## Tc00.1047053510877.40 (DNA/RNA-binding protein Alba-like domain-containing protein), Trypanosoma cruzi

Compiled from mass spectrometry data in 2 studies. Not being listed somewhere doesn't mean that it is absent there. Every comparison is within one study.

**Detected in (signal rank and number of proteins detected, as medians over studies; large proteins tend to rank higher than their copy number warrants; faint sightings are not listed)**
• epimastigotes; rank 33 of 7500 (1 study)
• trypomastigotes; rank 71 of 3400 (1 study)
• amastigotes; rank 92 of 4700 (1 study)
• cultured cells; rank 770 of 1900 (1 study)

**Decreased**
• Trypanosoma cruzi CL Brener parasites | amastigote vs epimastigote stage | 2.4-fold (n=8)